# Xenopus tropicalis Vacuolar protein sorting-associated protein 29 (vps29)

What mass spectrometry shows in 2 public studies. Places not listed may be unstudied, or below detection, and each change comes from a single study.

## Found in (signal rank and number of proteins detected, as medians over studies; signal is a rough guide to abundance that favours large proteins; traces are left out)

- embryo  #870 of 1900 (1 study)
- toe tip  #960 of 2300 (1 study)

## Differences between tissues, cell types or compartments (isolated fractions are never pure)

- clawless outer toe tips vs back skin — Xenopus tropicalis — 5.3× higher (n=3)